**TLCD3B, Ceramide synthase in Homo sapiens**

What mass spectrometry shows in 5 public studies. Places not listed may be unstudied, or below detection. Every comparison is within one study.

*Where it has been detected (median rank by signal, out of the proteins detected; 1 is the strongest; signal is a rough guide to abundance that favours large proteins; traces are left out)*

* iPSC-derived neurons — rank 3400 of 7500 (2 studies, 3100 to 3600)
* iPSC-derived dopaminergic neurons — rank 5000 of 8800 (1 study)
* induced neurons — rank 5400 of 8700 (2 studies, 4800 to 5900)

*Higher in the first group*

* Ngn2-induced neurons (18 days) vs hiPSCs — human hiPSC-derived Ngn2-induced neurons vs human hiPSCs — 12x (n=2)
* day 7 of neuronal induction vs undifferentiated iPSCs — human iPSC-derived cells carrying doxycycline-inducible NGN2, cultured feeder-free — quantified only in Day 7 neurons (n=3)